fabA, 3-hydroxydecanoyl-[acyl-carrier-protein] dehydratase, Pseudomonas aeruginosa

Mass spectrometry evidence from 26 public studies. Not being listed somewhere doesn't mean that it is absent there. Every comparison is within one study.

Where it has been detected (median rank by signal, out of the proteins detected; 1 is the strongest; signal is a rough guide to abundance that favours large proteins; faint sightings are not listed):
cultured cells (Pseudomonas aeruginosa with Pseudomonas phage WCHPA-P1) — rank 42 of 3400 (1 study)
cultured cells (Pseudomonas aeruginosa with Pseudomonas phage phiKZ) — rank 200 of 3000 (2 studies, 100 to 300)
intracellular in epithelial cells (Pseudomonas aeruginosa with Homo sapiens) — rank 260 of 4200 (1 study)
pellicle biofilm — rank 250 of 1800 (1 study)
cultured cells — rank 360 of 2500 (20 studies, middle half 160 to 460)

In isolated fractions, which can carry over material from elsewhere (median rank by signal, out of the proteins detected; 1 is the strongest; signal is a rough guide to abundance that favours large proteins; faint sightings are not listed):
cultured cells, soluble fraction — rank 160 of 2200 (1 study)
cultured cells, extracellular vesicles — rank 280 of 1800 (1 study)
cultured cells, membranes — rank 400 of 3600 (1 study)

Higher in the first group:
nutrient-replete growth vs 48 h nitrogen starvation, in Pseudomonas aeruginosa UCBPP-PA14 cells in MOPS minimal medium: 3-fold (n=4)

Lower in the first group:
carbenicillin (4 h) vs untreated 4 h control, in Pseudomonas aeruginosa clinical isolate LESB58 grown in cation-adjusted Mueller-Hinton broth: 2.4-fold (n=4)
oxaborole-resistant mutant 7 vs wild type, in Pseudomonas aeruginosa cultured in LB medium to early stationary phase: 1.6-fold (n=4)
6 h vs 1 h of growth, in Pseudomonas aeruginosa PA14 liquid cultures: 1.8-fold (n=4)
10 h vs 1 h of growth, in Pseudomonas aeruginosa PA14 liquid cultures: 2.1-fold (n=4)